## Q59E97 – Galectin, Homo sapiens

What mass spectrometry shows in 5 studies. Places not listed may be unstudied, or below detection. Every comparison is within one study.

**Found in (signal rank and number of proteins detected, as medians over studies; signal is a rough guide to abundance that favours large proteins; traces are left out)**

* AML cells [#2600 of 5700 (1 study)]
* blood platelets [#2300 of 4100 (1 study)]
* T24 cells [#3100 of 5700 (1 study)]

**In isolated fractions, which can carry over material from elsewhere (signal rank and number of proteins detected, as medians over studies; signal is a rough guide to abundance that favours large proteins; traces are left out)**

* A549 cells, late endosomes (Homo sapiens with Influenza A virus) [#2100 of 7200 (1 study)]

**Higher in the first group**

* surgically resected breast tissue from patients with triple-negative breast cancer | triple-negative breast tumor vs matched adjacent non-tumor tissue | 1.7× (n=9)